PP_3248 (Dyp-type peroxidase family protein), Pseudomonas putida

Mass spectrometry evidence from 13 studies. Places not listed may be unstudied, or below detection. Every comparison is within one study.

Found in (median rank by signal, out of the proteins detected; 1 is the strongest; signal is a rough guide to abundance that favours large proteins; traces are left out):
- cultured cells | no. 840 of 2000 (13 studies, middle half 750 to 910)

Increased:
- engineered Pseudomonas putida KT2440 strain grown in M9 minimal medium; L-malate added to D-alanine vs D-alanine alone: 1.9x (n=3)
- Pseudomonas putida KT2440 isoprenol-producing CRISPRi strains; CRISPRi of PP_0812, PP_4189 vs control strain: 2x (n=3)
- Pseudomonas putida KT2440 cells; 50 uM PQQ vs DMSO, start-phase culture: 1.9x (n=4)

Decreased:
- engineered Pseudomonas putida KT2440 strain 2162 cells; fleQ deletion vs parent strain: 2.1x (n=4)
- engineered Pseudomonas putida KT2440 strain grown in M9 minimal medium; p-coumarate added to D-alanine and L-malate vs D-alanine and L-malate alone: 1.5x (n=3)
- Pseudomonas putida KT2440 wild-type strain cultures; acetate vs glucose as carbon source: 2x (n=3)
- Pseudomonas putida KT2440 wild-type cells carrying plasmid pTE518; 0.5 g/L isoprenol vs glucose: 3x (n=2)